Homo sapiens SPRYD4, SPRY domain-containing protein 4 [Q8WW59] (entries 1 to 216 of 650)

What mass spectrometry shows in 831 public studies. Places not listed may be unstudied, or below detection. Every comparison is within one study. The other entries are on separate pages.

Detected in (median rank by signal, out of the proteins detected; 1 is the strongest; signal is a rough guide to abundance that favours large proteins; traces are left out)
- pancreatic stroma; no. 350 of 5300 (1 study)
- hepatocyte spheroids; no. 350 of 3200 (3 studies, 210 to 510)
- hepatocytes; no. 380 of 3500 (7 studies, 280 to 730)
- primary hepatocytes; no. 460 of 4900 (3 studies, 440 to 520)
- liver; no. 620 of 4700 (21 studies, middle half 420 to 830)
- left ventricle myocardium; no. 520 of 2700 (2 studies, 470 to 580)
- occipital artery; no. 660 of 4200 (1 study)
- SW1463 cells; no. 990 of 8600 (1 study)
- IMR-90 cells; no. 1100 of 7500 (1 study)
- cultured adipocytes; no. 1000 of 6000 (1 study)
- right ventricle myocardium; no. 680 of 2600 (1 study)
- Huh1 cells; no. 1000 of 5900 (2 studies, 690 to 1300)
- liver spheroids; no. 810 of 3700 (2 studies, 510 to 1100)
- MEL202 R625G-DEG cells; no. 1300 of 7900 (1 study)
- rectal cancer; no. 950 of 4000 (1 study)
- AMO-1 cells; no. 1100 of 5300 (1 study)
- LNCaP cells; no. 1100 of 5000 (8 studies, middle half 1100 to 1400)
- heart left ventricle; no. 1200 of 5500 (3 studies, 1200 to 2900)
- patient-derived tumoroids; no. 1300 of 6600 (1 study)
- temporal artery; no. 1100 of 4200 (1 study)
- HEK293 Flp-In cells; no. 1600 of 8400 (1 study)
- left ventricle; no. 1200 of 5000 (5 studies, 630 to 1900)
- chronic lymphocytic leukemia cells; no. 1100 of 3800 (3 studies, 990 to 1600)
- iPSC-derived microglia; no. 1400 of 6500 (3 studies, 1200 to 1800)
- giant cell tumor of bone cells; no. 1500 of 7000 (1 study)
- jejunal enterocytes; no. 1400 of 6200 (1 study)
- glioblastoma primary cells; no. 1000 of 3200 (1 study)
- type 1 skeletal muscle fibers; no. 800 of 1900 (1 study)
- TT cells; no. 1700 of 8100 (1 study)
- MCF7 and T47D cells; no. 1600 of 7400 (1 study)
- BE(2)-C cells; no. 1600 of 7400 (1 study)
- HepaRG cells; no. 890 of 2200 (3 studies, 850 to 1300)
- kidney; no. 1100 of 3200 (7 studies, 640 to 1500)
- 22Rv1 cells; no. 1500 of 6300 (4 studies, 1000 to 2800)
- colon goblet cells; no. 1600 of 6800 (1 study)
- limbal epithelial stem cells; no. 1200 of 4100 (1 study)
- cultured cancer cells; no. 1800 of 8300 (1 study)
- HSC-6 cells; no. 1100 of 3200 (1 study)
- colorectal cancer organoids; no. 1600 of 6200 (3 studies, 410 to 3700)
- OV231 cells; no. 1700 of 7200 (1 study)
- induced neurons; no. 1800 of 7600 (3 studies, 1500 to 3000)
- exocrine pancreas; no. 1600 of 5800 (2 studies, 1400 to 1700)
- pancreatic islets; no. 1600 of 5800 (2 studies, 1300 to 1800)
- interventricular septum; no. 1500 of 5400 (1 study)
- CaOV3 cells; no. 1500 of 5000 (1 study)
- iPSC-derived dopaminergic neurons; no. 1900 of 8800 (1 study)
- kidney cortex; no. 1400 of 4600 (2 studies, 1300 to 1500)
- NCI-H660 cells; no. 2000 of 9500 (1 study)
- BT-549 cells; no. 1600 of 5900 (4 studies, 1200 to 4500)
- proximal tubular epithelial cells; no. 1700 of 6400 (1 study)
- mobilized peripheral blood CD34+ cells; no. 1900 of 8300 (1 study)
- retinal pigment epithelium; no. 1800 of 7100 (1 study)
- adrenal gland; no. 1700 of 6300 (3 studies, 1300 to 1800)
- MDA-MB-415 cells; no. 1400 of 4000 (1 study)
- iPSC-derived neurons; no. 1800 of 6800 (4 studies, 1500 to 2200)
- KYSE-270 cells; no. 2000 of 8300 (1 study)
- prostate cancer cells; no. 1800 of 7100 (3 studies, 580 to 3100)
- choroid plexus organoids; no. 1700 of 6300 (1 study)
- liver metastasis; no. 1800 of 7000 (1 study)
- IGROV1 cells; no. 1600 of 5200 (1 study)
- epithelial cells; no. 1200 of 2900 (1 study)
- soleus muscle; no. 1500 of 4700 (2 studies, 710 to 2300)
- HT-29 cells; no. 1900 of 7500 (5 studies, 1300 to 4200)
- organotypic epidermis; no. 1800 of 6700 (1 study)
- type 2 skeletal muscle fibers; no. 980 of 1900 (1 study)
- NB1 cells; no. 2100 of 8300 (2 studies, 1800 to 2300)
- cardiac microtissue; no. 1300 of 3300 (1 study)
- KURAMOCHI cells; no. 1600 of 5100 (1 study)
- VCaP cells; no. 1800 of 6300 (2 studies, 1600 to 2000)
- KM12SM cells; no. 1900 of 6700 (1 study)
- SK-MEL-2 cells; no. 1900 of 6600 (1 study)
- T47D cells; no. 1500 of 4300 (8 studies, middle half 1300 to 1800)
- BT12 cells; no. 1100 of 2400 (1 study)
- skeletal muscle fibers; no. 1100 of 2200 (1 study)
- Panc 10.05 cells; no. 1700 of 5500 (1 study)
- Calu-3 cells; no. 2000 of 7400 (2 studies, 1500 to 2500)
- differentiated neural progenitor cells; no. 1800 of 5900 (1 study)
- myocardium; no. 1300 of 2800 (1 study)
- osteosarcoma cells; no. 2000 of 7100 (1 study)
- pluripotent stem cells; no. 1800 of 5600 (1 study)
- OMM2.3 cells; no. 1400 of 3300 (1 study)
- imBMEP-A cells; no. 1400 of 3500 (1 study)
- bladder cancer cell lines; no. 1700 of 4900 (1 study)
- RD cells; no. 2100 of 7700 (2 studies, 1800 to 2400)
- Hep3B2.1-7 cells; no. 1900 of 6600 (1 study)
- lung adenocarcinoma cells; no. 2000 of 7100 (2 studies, 2000 to 2100)
- HPAF-II cells; no. 1400 of 3400 (2 studies, 1100 to 1800)
- heart; no. 1400 of 3500 (4 studies, 1300 to 1700)
- thyroid; no. 1100 of 2200 (1 study)
- SNU-423 cells; no. 2000 of 6600 (1 study)
- craniopharyngioma; no. 1800 of 5300 (1 study)
- skeletal muscle; no. 1300 of 2800 (10 studies, middle half 1300 to 1600)
- N/TERT-1 keratinocytes; no. 2000 of 6900 (1 study)
- JHOC-5 cells; no. 2000 of 6900 (2 studies, 1800 to 2200)
- astrocytes (Homo sapiens with Human immunodeficiency virus 1 with Severe acute respiratory syndrome coronavirus 2); no. 1800 of 5600 (1 study)
- T-REx-293 cells; no. 2100 of 7100 (2 studies, 1800 to 2300)
- 293T cells; no. 2100 of 7600 (1 study)
- anterior lens capsule; no. 1800 of 5500 (1 study)
- pancreas; no. 1700 of 4500 (5 studies, 1500 to 3000)
- cardiac organoids; no. 1800 of 5200 (2 studies, 1500 to 2100)
- pancreatic neuroendocrine neoplasm; no. 2100 of 7000 (1 study)
- kidney tubules; no. 1800 of 5000 (1 study)
- osteoblasts; no. 2100 of 7100 (1 study)
- stem cell-derived cerebral organoids; no. 1900 of 5600 (1 study)
- lung tumor; no. 2100 of 6800 (2 studies, 1800 to 2300)
- OVCAR-3 cells; no. 2300 of 8700 (2 studies, 2100 to 2600)
- BT-474 cells; no. 1900 of 5800 (4 studies, 1400 to 2900)
- leukemic stem/progenitor cells; no. 2200 of 7800 (1 study)
- 293T cells (Homo sapiens with Severe acute respiratory syndrome coronavirus 2); no. 2200 of 7600 (1 study)
- NCI-H2030 cells; no. 2000 of 6200 (1 study)
- thyroid gland; no. 1600 of 4100 (2 studies, 1500 to 1700)
- SW480 cells; no. 2200 of 7400 (6 studies, 1200 to 4400)
- PEO1 cells; no. 2000 of 6300 (1 study)
- placenta; no. 1000 of 1600 (1 study)
- HCC1937 cells; no. 1600 of 4100 (1 study)
- Merkel cell carcinoma xenograft tumor (Homo sapiens with Mus musculus); no. 2700 of 11000 (1 study)
- microglia; no. 2200 of 7200 (1 study)
- hepatocyte-like cells; no. 1500 of 3300 (1 study)
- dentate gyrus; no. 1800 of 4900 (1 study)
- metastatic pancreatic ductal adenocarcinoma tumor; no. 2200 of 7000 (1 study)
- DKFZ-BT66 cells; no. 2000 of 5700 (1 study)
- astrocytes (Homo sapiens with Severe acute respiratory syndrome coronavirus 2); no. 1900 of 5600 (1 study)
- MCF10A cells; no. 2200 of 7200 (5 studies, 570 to 4100)
- mammary xenograft tumor (Homo sapiens with Mus musculus); no. 2300 of 8100 (1 study)
- astrocytes; no. 1900 of 5600 (1 study)
- subcutaneous adipose tissue; no. 1800 of 4800 (2 studies, 1100 to 2500)
- kidney tubulointerstitium; no. 2200 of 6800 (1 study)
- urothelial tumor cells; no. 1600 of 3700 (1 study)
- LS180 cells; no. 2700 of 11000 (1 study)
- KM12C cells; no. 2200 of 6800 (1 study)
- blood platelets; no. 1700 of 4100 (1 study)
- Capan-2 cells; no. 1900 of 4900 (1 study)
- paraganglioma; no. 1600 of 3500 (1 study)
- DU145 cells; no. 2100 of 6200 (2 studies, 1800 to 2400)
- A549 cells (Homo sapiens with Simian adenovirus Y25 with Severe acute respiratory syndrome coronavirus 2); no. 2100 of 6400 (1 study)
- SaOS-2 cells; no. 2000 of 5400 (2 studies, 1600 to 2300)
- HepG2 cells; no. 2100 of 6400 (18 studies, middle half 1700 to 2400)
- MelJuSo cells; no. 2200 of 6700 (1 study)
- ovarian tumor; no. 2300 of 7300 (3 studies, 2100 to 2600)
- hepatic stellate cells; no. 2100 of 6400 (1 study)
- Calu-3 cells (Homo sapiens with Severe acute respiratory syndrome coronavirus 2); no. 2300 of 7400 (4 studies, 1800 to 2800)
- melanoma; no. 2300 of 7300 (3 studies, 1900 to 3000)
- RH36 cells; no. 1800 of 4300 (1 study)
- HMC3 cells; no. 2400 of 8200 (1 study)
- HT-1080 cells; no. 1900 of 5000 (5 studies, 1700 to 2400)
- left atrium; no. 2000 of 5300 (1 study)
- adipocytes; no. 1700 of 3700 (2 studies, 1600 to 1700)
- A431 cells; no. 2400 of 7900 (3 studies, 920 to 3300)
- jejunal enteroids; no. 2200 of 6700 (1 study)
- Huh7 cells (Homo sapiens with Severe acute respiratory syndrome coronavirus 2); no. 2400 of 7600 (1 study)
- skin organoid epidermis; no. 2300 of 7100 (1 study)
- DLD-1 cells; no. 2400 of 7800 (4 studies, 1900 to 3600)
- Ewing sarcoma xenograft tumors (Homo sapiens with Mus musculus); no. 2100 of 5600 (1 study)
- LS174T cells; no. 2100 of 6000 (1 study)
- frontal cortex; no. 2100 of 5500 (2 studies, 2000 to 2100)
- HaCaT cells; no. 2400 of 7100 (4 studies, 470 to 4000)
- urine; no. 1300 of 2300 (1 study)
- MV4-11 cells; no. 2300 of 6700 (5 studies, 1900 to 4100)
- LX-2 cells; no. 2400 of 7300 (2 studies, 2200 to 2600)
- 2-cell embryo; no. 2200 of 6100 (1 study)
- gingival fibroblasts (Homo sapiens with Human alphaherpesvirus 1); no. 2000 of 5200 (1 study)
- OVSAHO cells; no. 2000 of 5000 (1 study)
- right atrium; no. 2000 of 5200 (2 studies, 1900 to 2200)
- pancreatic β-like cell spheroids; no. 1400 of 2400 (1 study)
- MCF-7 cells; no. 2100 of 5200 (24 studies, middle half 1700 to 2400)
- Ramos cells; no. 2300 of 6700 (2 studies, 1700 to 3000)
- iPSC-derived midbrain dopaminergic neurons; no. 2400 of 6800 (2 studies, 2300 to 2400)
- umbilical vein endothelial cells; no. 2200 of 5900 (3 studies, 1400 to 3200)
- AsPC-1 cells; no. 2100 of 5300 (2 studies, 1500 to 2700)
- right atrial appendage; no. 1800 of 3900 (1 study)
- NCI-H1975 cells; no. 2100 of 5500 (2 studies, 1500 to 2700)
- HEK293 cells; no. 2400 of 6700 (36 studies, middle half 1900 to 2900)
- epidermis of skin equivalent; no. 1700 of 3700 (1 study)
- iPSC-derived astrocytes; no. 2400 of 6800 (4 studies, 1200 to 3500)
- MEG-01 cells; no. 2500 of 7300 (2 studies, 1700 to 3300)
- bone marrow mesenchymal stem cells; no. 2400 of 7100 (1 study)
- glioma stem cells; no. 2700 of 8500 (2 studies, 490 to 4900)
- olfactory mucosa; no. 1700 of 3300 (1 study)
- synovial membrane; no. 2400 of 7000 (1 study)
- H1299 cells; no. 2500 of 7500 (2 studies, 2100 to 2900)
- A549 cells (Homo sapiens with Influenza A virus); no. 2500 of 7100 (4 studies, 1600 to 3200)
- pancreatic ductal adenocarcinoma xenograft (Homo sapiens with Mus musculus); no. 1600 of 2800 (1 study)
- AC16 cells; no. 2400 of 6500 (2 studies, 2200 to 2500)
- jejunal mucosa; no. 2400 of 6400 (1 study)
- skin fibroblasts; no. 2100 of 5000 (4 studies, 1500 to 5400)
- induced pluripotent stem cells; no. 2600 of 7700 (13 studies, middle half 2300 to 3100)
- fibroblasts; no. 2500 of 7000 (4 studies, 1600 to 5100)
- LS1034 cells; no. 2600 of 7900 (1 study)
- RERF-LC-KJ cells; no. 1700 of 3300 (1 study)
- AGS cells; no. 2200 of 5300 (3 studies, 2100 to 2900)
- monocyte-derived macrophages; no. 2300 of 5700 (6 studies, 1500 to 2700)
- iPSC-derived cardiomyocytes; no. 2000 of 4600 (6 studies, 1400 to 5200)
- MFM223 and MDA-MB-231 cells; no. 2500 of 6900 (1 study)
- mesenchymal stem cells; no. 1700 of 3000 (2 studies, 1500 to 1800)
- olfactory bulb; no. 1700 of 3300 (1 study)
- T2 cells; no. 2100 of 4700 (1 study)
- brainstem; no. 1900 of 4000 (1 study)
- perirhinal cortex; no. 2100 of 4900 (1 study)
- UM-UC-3 cells; no. 2000 of 4100 (2 studies, 1900 to 2000)
- SCC-25 cells; no. 1700 of 3300 (1 study)
- skin; no. 2100 of 5000 (4 studies, 1900 to 3300)
- urinary bladder; no. 2100 of 4600 (1 study)
- colon mucosa; no. 1900 of 3700 (4 studies, 1600 to 3200)
- BLM cells; no. 2700 of 7700 (1 study)
- germinal vesicle oocytes; no. 2400 of 6000 (1 study)
- H4 neuroglioma cells; no. 1800 of 3500 (1 study)
- bone marrow plasma cells; no. 2200 of 4900 (2 studies, 1900 to 2400)
- peripheral blood AML blasts; no. 2300 of 5500 (1 study)
- iPSC-derived cardiomyocyte differentiation culture; no. 2100 of 4400 (1 study)
- aortic smooth muscle cells; no. 2300 of 5300 (1 study)
- Flp-In 293 cells; no. 2700 of 7700 (1 study)
- coronary artery endothelial cells; no. 2200 of 4800 (2 studies, 1300 to 3000)
- A549-ACE2 cells; no. 2500 of 6300 (1 study)
- A2780 cells; no. 2700 of 7300 (3 studies, 2400 to 3800)
- MM.1S cells; no. 2600 of 6900 (4 studies, 1600 to 3900)
- fibroblasts (Homo sapiens with Human betaherpesvirus 5); no. 2600 of 6900 (1 study)